# Homo sapiens SHROOM2 (Protein Shroom2) [Q13796]

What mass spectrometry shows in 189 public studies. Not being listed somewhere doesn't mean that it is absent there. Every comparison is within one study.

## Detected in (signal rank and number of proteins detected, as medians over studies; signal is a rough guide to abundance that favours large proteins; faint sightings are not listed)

iPSC-derived retinal pigment epithelium	#160 of 7600 (1 study)
BT40 cells	#260 of 4600 (1 study)
skull	#380 of 3300 (1 study)
meninges	#480 of 3100 (1 study)
medulloblastoma	#790 of 7200 (1 study)
iPSC-derived midbrain progenitor cells	#870 of 6700 (1 study)
choroid plexus organoids	#990 of 6300 (1 study)
GSC456 glioblastoma stem cells	#1100 of 7000 (1 study)
iPSC-derived neural cells	#1500 of 8300 (1 study)
embryoid bodies	#1400 of 7200 (1 study)
retinal pigment epithelium	#1500 of 7100 (1 study)
cardiac organoids	#1500 of 6600 (1 study)
mammary xenograft tumor (Homo sapiens with Mus musculus)	#1900 of 8100 (1 study)
embryonic stem cells	#2000 of 8000 (4 studies, 1900 to 4000)
dermal microvascular endothelial cells	#1800 of 6500 (1 study)
bronchial epithelial cells	#1700 of 5500 (1 study)
umbilical vein endothelial cells	#1800 of 6200 (2 studies, 560 to 3000)
bronchial epithelial cells (Homo sapiens with Severe acute respiratory syndrome coronavirus 2)	#1800 of 5400 (1 study)
brain organoids (Homo sapiens with Oropouche virus)	#1800 of 5200 (1 study)
naive pluripotent stem cells	#1600 of 4300 (1 study)
lentoid bodies	#2300 of 8700 (1 study)
bronchial epithelial cells (Homo sapiens with Severe acute respiratory syndrome-related coronavirus)	#1900 of 5400 (1 study)
pluripotent stem cell-derived neurons	#1700 of 4100 (1 study)
iPSC-derived neuronal cells	#2300 of 7600 (1 study)
cerebral organoids	#2200 of 6100 (5 studies, 1600 to 3200)
D283 Med cells	#2800 of 9600 (1 study)
iPSC-derived endothelial cells	#2500 of 6700 (1 study)
MCF7 and T47D cells	#2700 of 7400 (1 study)
MCF7 cells	#2700 of 6700 (8 studies, middle half 2500 to 3500)
VCaP cells	#2800 of 7100 (1 study)
urothelial cells (Homo sapiens with BK polyomavirus)	#2900 of 7500 (1 study)
urothelial cells	#2900 of 7500 (1 study)
foreskin fibroblasts	#2900 of 7200 (1 study)
glioma stem cells	#3100 of 8500 (2 studies, 2000 to 4300)
MAST109 cells	#3200 of 8700 (1 study)
LNCaP AI cells	#2800 of 6700 (1 study)
OV231 cells	#3000 of 7200 (1 study)
MD55A3 cells	#3100 of 7700 (1 study)
midbrain organoids	#2800 of 6300 (1 study)
HBEC3-KT cells	#2400 of 4600 (1 study)
trophoblast stem cells	#2600 of 5200 (2 studies, 1200 to 4000)
cortical organoids	#2500 of 4900 (3 studies, 1400 to 3300)
prefrontal cortex	#3400 of 8500 (1 study)
lung endothelial cells	#3400 of 8500 (1 study)
liver	#2900 of 6100 (3 studies, 1700 to 4600)
NT2-D1 cells	#2600 of 4800 (1 study)
KYSE-270 cells	#3400 of 8300 (1 study)
MDA-MB-231 cells	#3100 of 6700 (4 studies, 1500 to 4000)
pancreatic neuroendocrine neoplasm	#3200 of 7000 (1 study)
kidney endothelial cells	#3600 of 8500 (1 study)
iPSC-derived myoblasts	#3000 of 5700 (1 study)
KCNR cells	#3600 of 8700 (1 study)
Huh7 cells	#3900 of 9800 (3 studies, 3700 to 4300)
COR-L24 cells	#3600 of 8500 (1 study)
kidney tubulointerstitium	#3200 of 6800 (1 study)
brain microvascular endothelial cells	#3200 of 6500 (2 studies, 3100 to 3300)
hCMEC/D3 cells	#2900 of 5500 (2 studies, 2200 to 3700)
esophagus	#2300 of 3400 (1 study)
LNCaP cells	#3600 of 7800 (2 studies, 2900 to 4200)
bone marrow mesenchymal stem cells	#3400 of 7100 (1 study)
BeWo b30 cells	#2400 of 3400 (1 study)
renal proximal tubular epithelial cells	#3600 of 7500 (1 study)
Caco-2 cells	#3000 of 5200 (3 studies, 1700 to 3800)
T47D cells	#3400 of 6900 (1 study)
brain endothelial cells	#3900 of 8500 (1 study)
dermal lymphatic endothelial cells	#2900 of 4600 (1 study)
A375 cells	#3500 of 6800 (5 studies, 1600 to 5400)
induced pluripotent stem cells	#3700 of 7700 (12 studies, middle half 3000 to 3900)
SK-MEL-28 cells	#4400 of 11000 (1 study)
cardiac endothelial cells	#3900 of 8400 (1 study)
liver endothelial cells	#3900 of 8400 (1 study)
aortic endothelial cells	#4000 of 8600 (1 study)
MelJuSo cells	#3500 of 6700 (1 study)
Caco-2 cells (Homo sapiens with Severe acute respiratory syndrome coronavirus 2)	#3700 of 7400 (1 study)
cholangiocytes	#3700 of 7500 (1 study)
Hep3B2.1-7 cells	#3500 of 6600 (1 study)
HUVEC	#3800 of 7500 (4 studies, 2900 to 5400)
renal proximal tubular epithelial cells (Homo sapiens with BK polyomavirus)	#3800 of 7500 (1 study)
WM239A cells	#3700 of 7200 (1 study)
hippocampus	#3100 of 4800 (1 study)
SH-SY5Y cells	#4200 of 8700 (3 studies, 1300 to 5800)
sperm	#3700 of 6800 (2 studies, 3200 to 4300)
entorhinal cortex	#3100 of 4800 (1 study)
trophectoderm-like cells	#4200 of 8600 (1 study)
Mast97 cells	#4300 of 8700 (1 study)
2-cell embryo	#3600 of 6100 (1 study)
N/TERT-1 keratinocytes	#3800 of 6900 (1 study)
MFM223 and MDA-MB-231 cells	#3900 of 6900 (1 study)
kidney tubular epithelial cells	#4500 of 9200 (1 study)
SU.86.86 cells	#4200 of 7900 (1 study)
Calu-3 cells (Homo sapiens with Severe acute respiratory syndrome coronavirus 2)	#4100 of 7400 (2 studies, 3900 to 4200)
Calu-3 cells	#4100 of 7400 (1 study)
cerebral cortex	#3700 of 6200 (2 studies, 2800 to 4600)
HCT116 cells	#4500 of 9000 (3 studies, 4400 to 4600)
hESC-derived organoids	#4000 of 7200 (1 study)
Huh7 cells (Homo sapiens with MERS coronavirus)	#4000 of 6900 (1 study)
placenta barrier model	#4000 of 7000 (1 study)
K029A cells	#3800 of 6300 (1 study)
neural stem cells	#4400 of 8400 (2 studies, 4100 to 4700)
endothelial colony forming cells	#4400 of 8300 (1 study)
melanoma cells	#4200 of 7400 (1 study)
blood outgrowth endothelial cells	#4400 of 8300 (1 study)
TT cells	#4400 of 8100 (1 study)
1321N1 cells	#5100 of 11000 (1 study)
OVCAR-3 cells	#4200 of 7300 (1 study)
white matter	#4100 of 6900 (1 study)
BT-549 cells	#4100 of 7000 (1 study)
LM2 cells	#4300 of 7400 (1 study)
head and neck squamous cell carcinoma tumor	#4800 of 9200 (1 study)
pancreatic islets	#4300 of 6900 (1 study)
BT-474 cells	#4600 of 8000 (2 studies, 3900 to 5400)
Huh7 cells (Homo sapiens with SARS coronavirus)	#4200 of 6500 (1 study)
iPS cells	#4400 of 7100 (2 studies, 2700 to 6100)
tumor	#4100 of 6200 (1 study)
DLD-1 cells	#4600 of 7800 (4 studies, 1800 to 6300)
ARPE-19 cells	#4800 of 8300 (1 study)
iPSC-derived cardiomyocytes	#4300 of 6500 (3 studies, 4100 to 4900)
Merkel cell carcinoma xenograft tumor (Homo sapiens with Mus musculus)	#5500 of 11000 (1 study)
iPSC-derived dopaminergic neurons	#5000 of 8800 (1 study)
germinal vesicle oocytes	#4200 of 6000 (1 study)
SNU-423 cells	#4400 of 6600 (1 study)
iPSC-derived astrocytes (Homo sapiens with JC polyomavirus)	#4800 of 7600 (1 study)
organotypic epidermis	#4500 of 6700 (1 study)
iPSC-derived cardiac cells	#4600 of 6800 (1 study)
IMR-90 cells	#4800 of 7500 (1 study)
HAP1 cells	#5100 of 8600 (3 studies, 3300 to 5800)
U2OS cells	#5200 of 8000 (1 study)
metastatic pancreatic ductal adenocarcinoma tumor	#4900 of 7000 (1 study)
HEK293 cells	#5200 of 7800 (4 studies, 3400 to 7300)
MEL202 R625G-DEG cells	#5200 of 7900 (1 study)
HepG2 cells	#5400 of 8200 (2 studies, 5300 to 5500)
BT-20 cells	#5600 of 8100 (1 study)
SEM cells	#5700 of 8100 (1 study)
HT-1080 cells	#5900 of 8500 (2 studies, 5600 to 6100)
MDA-MB-468 cells	#7300 of 11000 (1 study)

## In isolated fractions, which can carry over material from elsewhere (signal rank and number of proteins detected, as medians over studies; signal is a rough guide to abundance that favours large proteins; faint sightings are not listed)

iPSC-derived motor neurons, synaptosomes	#470 of 3300 (1 study)

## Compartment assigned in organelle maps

cytosol	iNeurons

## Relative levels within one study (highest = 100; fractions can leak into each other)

endometrium cancer cell lines 100, prostate cancer cell lines 64, skin cancer cell lines 40, biliary tract cancer cell lines 38, down to haematopoietic and lymphoid cancer cell lines 8
MCF7 cells 100, LCC2 cells 78, HCC1187 cells 37, HCC1937 cells 37, down to SK-BR-3 cells 24
HCC1419 cells 100, MCF7 cells 99, MDA-MB-157 cells 90, T47D cells 73, down to HCC38 cells 39
MDA-MB-453 cells 100, SUM185PE cells 54, MDA-MB-468 cells 42, HCC1599 cells 34, down to HCC2157 cells 25
embryoid bodies 100, induced pluripotent stem cells 71, foreskin fibroblasts 54
induced pluripotent stem cells 100, HT-29 cells 15, RKO cells 10
embryoid bodies 100, embryonic stem cells 81, foreskin fibroblasts 52
embryoid bodies 100, embryonic stem cells 75, foreskin fibroblasts 46
fractions of neural stem cells: nucleus 100, whole 59, cytosol 43

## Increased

human A673 Ewing sarcoma cells with doxycycline-inducible EWSR1-FLI1 shRNA | doxycycline-induced EWSR1-FLI1 knockdown vs untreated | 2.5-fold (n=3)
human cerebral organoids derived from stem cells | day 25 vs day 0 of differentiation | 1.4-fold (n=4)
human cerebral organoids derived from stem cells | day 43 vs day 0 of differentiation | 1.9-fold (n=4)
human cerebral organoids derived from stem cells | day 70 vs day 0 of differentiation | 3.2-fold (n=4)
human cerebral organoids derived from stem cells | day 120 vs day 0 of differentiation | 3.3-fold (n=4)
human neural stem cells differentiated in culture for 14 days vs human neural stem cells in culture | 14 days of differentiation (PBS) vs undifferentiated | 1.7-fold (n=3)
embryoid bodies differentiated from human hi12 iPSCs vs human hi12 induced pluripotent stem cells | embryoid bodies vs iPSCs | 1.4-fold (n=3)
embryoid bodies differentiated from human HS980 embryonic stem cells vs human HS980 embryonic stem cells | embryoid body differentiation vs undifferentiated stem cells | 1.3-fold (n=3)
human EW-7 Ewing sarcoma cells with doxycycline-inducible EWSR1-FLI1 shRNA | doxycycline-induced EWSR1-FLI1 knockdown vs untreated | 1.7-fold (n=3)
human HEK293 cells | ATP5F1B knockout vs wild type | 2.4-fold (n=3)
human HT29 colorectal cancer cells | PHD2 and GSTP1 double knockout vs control | 1.9-fold (n=3)
proliferative early-passage human IMR90 lung fibroblasts | DMAG-17 (3 days) vs untreated | 3.6-fold (n=3)
proliferative early-passage human IMR90 lung fibroblasts | serum starvation (0.01% FBS, 1 day) vs complete medium | 1.9-fold (n=3)
human hiPSC-derived Ngn2-induced neurons vs human hiPSCs | Ngn2-induced neurons (18 days) vs hiPSCs | 2.3-fold (n=2)
H9 human embryonic stem cells differentiating into induced neurons by NGN2 induction | day 1 vs day 0 of neuronal differentiation | 1.4-fold (n=2)
H9 human embryonic stem cells differentiating into induced neurons by NGN2 induction | day 2 vs day 0 of neuronal differentiation | 1.6-fold (n=2)
day-12 induced neurons derived from human H9 embryonic stem cells | FAM134A/B/C, TEX264 and CCPG1 quintuple knockout vs wild type | 1.5-fold (n=3)
human H9 embryonic stem cell-derived induced neurons at day 20 of differentiation | penta ER-phagy receptor knockout vs wild type | 1.6-fold (n=4)
human induced pluripotent stem cells 201B7 vs human dermal fibroblasts HDF1388 in culture | iPSC 201B7 vs parental dermal fibroblasts | 3.8-fold (n=3)
human induced pluripotent stem cells differentiated into keratinocytes in culture | day 17 of differentiation vs day 0 | 2.5-fold (n=5)
human K029A melanoma cells | chronic BRAF-inhibitor resistant vs parental, both DMSO-treated | 2.9-fold (n=3)
human K029A melanoma cells | pitavastatin plus GGPP vs pitavastatin alone, in BRAF-inhibitor resistant cells | 1.3-fold (n=3)
human LNCaP cells grown in charcoal-stripped serum medium | 10 nM R1881 vs ethanol vehicle | 2.4-fold (n=3)
human LUHMES cells differentiated towards neurons in culture | day 15 of differentiation vs day 0, wild type | quantified only in WT day 15 (n=3)
human LX2 hepatic stellate cells | TGFb vs serum-free medium alone | 2-fold (n=3)
human MCF7 breast cancer cells | STARD7 shRNA knockdown vs control shRNA | 2.5-fold (n=3)
human MDA-MB-231 breast cancer cells | palbociclib (7 days) vs DMSO, in serum-containing medium | 1.3-fold (n=2)
human U251 glioblastoma cells under continuous temozolomide treatment | temozolomide for 6 days vs untreated | 1.9-fold (n=5)

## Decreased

human A375 melanoma cells | vemurafenib (24 h) vs untreated | 1.5-fold (n=3)
human A375 melanoma cells | CR-1-31-B (10 nM, 36 h) vs DMSO | 1.6-fold (n=4)
BRAF-inhibitor-resistant human A375R melanoma cells selected with PLX4032 vs human A375 melanoma cells | BRAF-inhibitor-resistant A375R vs parental A375, both DMSO-treated | 1.6-fold (n=4)
human ASC/TERT1 adipose-derived mesenchymal stem cells carrying an empty vector | osteogenic induction for 14 days vs growth medium (day 0), mock control cells | 3.4-fold (n=3)
human ASC/TERT1 adipose-derived mesenchymal stem cells carrying a control shRNA vector | osteogenic induction for 14 days vs growth medium (day 0), control shRNA cells | 1.9-fold (n=3)
10-week cortical organoids differentiated from human induced pluripotent stem cells vs human induced pluripotent stem cells (UCLiOO017-A-1 line) | cortical organoids (IDMA medium) vs undifferentiated iPSCs | 3.3-fold (n=3)
10-week cortical organoids differentiated from human induced pluripotent stem cells vs human induced pluripotent stem cells (UCLiOO017-A-1 line) | cortical organoids (BrainPhys medium) vs undifferentiated iPSCs | 4-fold (n=3)
esophageal biopsies from humans | Barrett's esophagus vs normal esophagus | 2-fold (n=5)
human GSC456 glioblastoma stem cells | YRDC knockdown vs control knockdown, both in high threonine medium | 1.3-fold (n=4)
human HCC827 lung adenocarcinoma cells | gefitinib-resistant HCC827/GR vs parental HCC827 | quantified only in HCC827 parental (n=3)
human HFFF-TERT fibroblasts | MG132 (from 2 h after infection) vs no MG132, in vaccinia virus infection at 12 h | 1.5-fold (n=3)
NP-40-soluble fraction of human IMR90 lung fibroblasts | replicative senescent vs proliferative, both ATP-supplemented | 1.8-fold (n=4)
total lysate of human IMR90 lung fibroblasts | replicative senescent vs proliferative | 1.7-fold (n=4)
human IMR90 lung fibroblasts | replicative senescence vs proliferative | 1.8-fold (n=4)
H9 human embryonic stem cells differentiating into induced neurons by NGN2 induction | day 8 vs day 0 of neuronal differentiation | 1.5-fold (n=2)
H9 human embryonic stem cells differentiating into induced neurons by NGN2 induction | day 10 vs day 0 of neuronal differentiation | 2.2-fold (n=2)
H9 human embryonic stem cells differentiating into induced neurons by NGN2 induction | day 12 vs day 0 of neuronal differentiation | 3-fold (n=2)
human iPSC-derived cells carrying doxycycline-inducible NGN2, cultured feeder-free | day 7 of neuronal induction vs undifferentiated iPSCs | 2.5-fold (n=3)
human iPSC-derived cells carrying doxycycline-inducible NGN2, cultured feeder-free | day 14 of neuronal induction vs undifferentiated iPSCs | 2.6-fold (n=3)
human KOLF2.1J iPSCs differentiated into neurons in culture | day 10 of neuronal differentiation vs undifferentiated iPSCs | 2-fold (n=5)
human KOLF2.1J iPSCs differentiated into neurons in culture | day 14 of neuronal differentiation vs undifferentiated iPSCs | 1.6-fold (n=5)
human KOLF2.1J iPSCs differentiated into neurons in culture | day 21 of neuronal differentiation vs undifferentiated iPSCs | 1.8-fold (n=5)
human KOLF2.1J iPSCs differentiated into neurons in culture | day 28 of neuronal differentiation vs undifferentiated iPSCs | 2.4-fold (n=5)
human NGN3-inducible iPSC-derived neurons (NGN3m line) differentiated in culture | day 5 vs day 3 of doxycycline-induced NGN3 differentiation | quantified only in Day 3 (n=3)
human Ff-I01 iPSCs differentiated into hepatocyte-like cells in 2D culture | day 4 of differentiation vs day 0 iPSCs | 1.6-fold (n=2)
human Ff-I01 iPSCs differentiated into hepatocyte-like cells in 2D culture | day 11 of differentiation vs day 0 iPSCs | 1.4-fold (n=3)
human jejunal enteroids derived from adult stem cells | basal-out suspension culture vs Matrigel culture, both in differentiation medium for 6 days | 4.8-fold (n=4)
human K029A melanoma cells | pitavastatin (24 h) vs DMSO, in BRAF-inhibitor resistant cells | 1.4-fold (n=3)
neurons differentiated from human pluripotent stem cells | fragile X syndrome vs control | 1.6-fold (n=4)
human ReNcell neural stem cells differentiated into neurons | day 3 vs day 0 of neuronal induction, 2D culture | 2.2-fold (n=2)
human ReNcell neural stem cells differentiated into neurons | day 8 vs day 0 of neuronal induction, 2D culture | 1.8-fold (n=2)
human ReNcell neural stem cells differentiated into neurons | day 18 vs day 0 of neuronal induction, 2D culture | 1.6-fold (n=2)
human ReNcell neural stem cells differentiated into neurons | day 3 vs day 0 of neuronal induction, 3D culture | 1.7-fold (n=2); this study has 2 more such comparisons
human induced pluripotent stem cell-derived retinal pigment epithelium monolayers | 48 h after enzymatic dissociation vs undissociated monolayer | 1.5-fold (n=3)
intact dorsal forebrain-enriched telencephalic organoids grown from human H9 embryonic stem cells | day 60 vs day 40 | 1.7-fold (n=3)
human UM-Chor1 chordoma cells expressing Cas9 | TBXT-inhibiting DARPin D4 vs control DARPin E3_5, both with non-targeting sgRNA | 3.2-fold (n=3)
human UM-Chor1 chordoma cells expressing Cas9 | TBXT-inhibiting DARPin D4 vs control DARPin E3_5, both with IGFBP3 knockout | 3.7-fold (n=3)

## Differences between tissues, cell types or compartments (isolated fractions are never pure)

Homo sapiens A549 cells | late vs early endosomes, infected without amphotericin B | 5-fold lower (n=3)
Homo sapiens | foreskin fibroblasts vs H9 embryonic stem cells | 1.6-fold lower (n=3)
Homo sapiens | foreskin fibroblasts vs HS980 embryonic stem cells | 1.6-fold lower (n=3)
Homo sapiens | HT-29 cells vs iPSCs | 6.5-fold lower (n=3)
human neural stem cells | nucleus vs whole cell input | 1.7-fold higher (n=4)
human neural stem cells | nucleus vs cytosol | 2.3-fold higher (n=4)
Homo sapiens | RKO cells vs iPSCs | 9.5-fold lower (n=3)

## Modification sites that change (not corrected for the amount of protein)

S1022 phosphorylation (Q13796): human BT-474 cells | 10% serum (10 min) vs untreated | 4.5-fold higher (n=4)
S1036 phosphorylation (Q13796): human 59M ovarian cancer cells | CT45 siRNA vs control siRNA, untreated | 2-fold higher (n=4)
S1036 phosphorylation (Q13796): human 59M ovarian cancer cells | CT45 siRNA vs control siRNA, carboplatin | 2.8-fold higher (n=4)
S1036 phosphorylation (Q13796): human BT-474 cells | 10% serum (10 min) vs untreated | 1.6-fold lower (n=4)
S1036 phosphorylation (Q13796): human DLD-1 cells | 10% serum (10 min) vs untreated | 2.2-fold lower (n=4)
S1036 phosphorylation (Q13796): human ML-1 cells | 10% serum (10 min) vs untreated | 1.8-fold lower (n=4)
S1039 phosphorylation (Q13796): human 59M ovarian cancer cells | CT45 siRNA vs control siRNA, untreated | 2.1-fold higher (n=4)
S1039 phosphorylation (Q13796): human 59M ovarian cancer cells | CT45 siRNA vs control siRNA, carboplatin | 2.8-fold higher (n=4)
S1039 phosphorylation (Q13796): human BT-474 cells | 10% serum (10 min) vs untreated | 1.6-fold higher (n=4)
S1039 phosphorylation (Q13796): human DLD-1 cells | 10% serum (10 min) vs untreated | 1.7-fold higher (n=4)
S1039 phosphorylation (Q13796): human ML-1 cells | 10% serum (10 min) vs untreated | 3.5-fold higher (n=4)
S1098 phosphorylation (Q13796): human DLD-1 cells | 10% serum (10 min) vs untreated | 1.6-fold lower (n=4)
S1098 phosphorylation (Q13796): human ML-1 cells | 10% serum (10 min) vs untreated | 1.7-fold lower (n=4)
S1169 phosphorylation (Q13796): human SW-480 colorectal adenocarcinoma cells | LB-100 (4 µM, 12 h) vs untreated | 2-fold lower (n=4)
S1171 phosphorylation (Q13796): human 59M ovarian cancer cells | CT45 siRNA vs control siRNA, untreated | 3.7-fold higher (n=4)
S1171 phosphorylation (Q13796): human SW-480 colorectal adenocarcinoma cells | LB-100 (4 µM, 12 h) vs untreated | 2.3-fold lower (n=4)
S1173 phosphorylation (Q13796): human 59M ovarian cancer cells | CT45 siRNA vs control siRNA, untreated | 3-fold higher (n=4)
S1297 phosphorylation (Q13796): human ML-1 cells | 10% serum (10 min) vs untreated | 1.5-fold lower (n=4)
S1297 phosphorylation (Q13796): human pancreatic islets from an organ donor | GLP-1 (100 nM) vs buffer with 10 mM glucose | 1.7-fold higher (n=4)
S132 phosphorylation (Q13796): human ML-1 cells | 10% serum (10 min) vs untreated | 11-fold higher (n=4)
S1337 phosphorylation (Q13796): human A549 cells | HBSS starvation (1 h) vs fed DMEM | 2.1-fold lower (n=6)
S152 phosphorylation (Q13796): human DLD-1 cells | 10% serum (10 min) vs untreated | 1.9-fold lower (n=4)
S152 phosphorylation (Q13796): human ML-1 cells | 10% serum (10 min) vs untreated | 51-fold lower (n=4)
S153 phosphorylation (Q13796): human DLD-1 cells | 10% serum (10 min) vs untreated | 36-fold higher (n=4)
S158 phosphorylation (Q13796): human ML-1 cells | 10% serum (10 min) vs untreated | 11-fold lower (n=4)
S174 phosphorylation (Q13796): human DLD-1 cells | 10% serum (10 min) vs untreated | 15-fold higher (n=4)
S174 phosphorylation (Q13796): human HCT116 cells | Salmonella infection (30 min) vs uninfected | 1.5-fold higher (n=3)
S177 phosphorylation (Q13796): human DLD-1 cells | 10% serum (10 min) vs untreated | 1.6-fold lower (n=4)
S177 phosphorylation (Q13796): human ML-1 cells | 10% serum (10 min) vs untreated | 4.4-fold lower (n=4)
S177 phosphorylation (Q13796): human SW-480 colorectal adenocarcinoma cells | LB-100 (4 µM, 12 h) vs untreated | 1.5-fold lower (n=4)
S189 phosphorylation (Q13796): human ML-1 cells | 10% serum (10 min) vs untreated | 1.7-fold lower (n=4)
S193 phosphorylation (Q13796): human DLD-1 cells | 10% serum (10 min) vs untreated | 1.5-fold lower (n=4)
S193 phosphorylation (Q13796): human HCT116 cells | Salmonella infection (30 min) vs uninfected | 1.6-fold higher (n=3)
S193 phosphorylation (Q13796): human HCT116 cells | Salmonella infection (2 h) vs uninfected | 2-fold higher (n=3)
S195 phosphorylation (Q13796): human ML-1 cells | 10% serum (10 min) vs untreated | 7.6-fold higher (n=4)
S312 phosphorylation (Q13796): human ML-1 cells | 10% serum (10 min) vs untreated | 120-fold higher (n=4)
S377 phosphorylation (Q13796): human SW-480 colorectal adenocarcinoma cells | LB-100 (4 µM, 12 h) vs untreated | 3.6-fold higher (n=4)
S413 phosphorylation (Q13796): human ML-1 cells | 10% serum (10 min) vs untreated | 1.6-fold lower (n=4)
S764 phosphorylation (Q13796): human NCI-H358 lung cancer cells | MRTX1257 (72 h) vs DMSO | 1.6-fold higher (n=4)
S779 phosphorylation (Q13796): human RPE1 epithelial cells | DYRK1B-SFB overexpression (doxycycline, 36 h) vs DYRK1B control line | 1.6-fold higher (n=2)
S779 phosphorylation (Q13796): human RPE-1 retinal pigment epithelial cells | DYRK1A(WT)-SFB overexpression vs parental | 1.5-fold higher (n=4)
S779 phosphorylation (Q13796): human RPE-1 retinal pigment epithelial cells | kinase-dead DYRK1A(K188R)-SFB vs wild-type DYRK1A-SFB overexpression | 1.8-fold lower (n=4)
S847 phosphorylation (Q13796): human DLD-1 cells | 10% serum (10 min) vs untreated | 1.5-fold lower (n=4)
S847 phosphorylation (Q13796): human HCT116 cells | Salmonella infection for 2 h vs 30 min | 2-fold higher (n=3)
S847 phosphorylation (Q13796): human ML-1 cells | 10% serum (10 min) vs untreated | 2.1-fold lower (n=4)
S897 phosphorylation (Q13796): human BT-474 cells | 10% serum (10 min) vs untreated | 1.6-fold lower (n=4)
S897 phosphorylation (Q13796): human DLD-1 cells | 10% serum (10 min) vs untreated | 3.6-fold lower (n=4)
S897 phosphorylation (Q13796): human ML-1 cells | 10% serum (10 min) vs untreated | 9.1-fold lower (n=4)
S922 phosphorylation (Q13796): human SW-480 colorectal adenocarcinoma cells | LB-100 (4 µM, 12 h) vs untreated | 3.1-fold lower (n=4)
S974 phosphorylation (Q13796): human SW-480 colorectal adenocarcinoma cells | LB-100 (4 µM, 12 h) vs untreated | 1.8-fold lower (n=4)
T1168 phosphorylation (Q13796): human SW-480 colorectal adenocarcinoma cells | LB-100 (4 µM, 12 h) vs untreated | 2-fold lower (n=4)
T219 phosphorylation (Q13796): human BT-474 cells | 10% serum (10 min) vs untreated | 39-fold lower (n=4)
T219 phosphorylation (Q13796): human ML-1 cells | 10% serum (10 min) vs untreated | 41-fold lower (n=4)
T962 phosphorylation (Q13796): human pluripotent stem cells differentiating into cerebral organoids | 8 days vs 0 min of differentiation | 1.3-fold higher (n=4)
Y1105 tyrosine phosphorylation (Q13796): human TMD8 B-cell lymphoma cells expressing analog-sensitive CSK-T266G | 3-IB-PP1 (120 min) vs DMSO | 1.8-fold lower (n=2)
Y210 phosphorylation (Q13796): human HepG2 cells | 10% serum (10 min) vs untreated | 1.8-fold higher (n=4)
Y210 phosphorylation (Q13796): human ML-1 cells | 10% serum (10 min) vs untreated | 60-fold lower (n=4)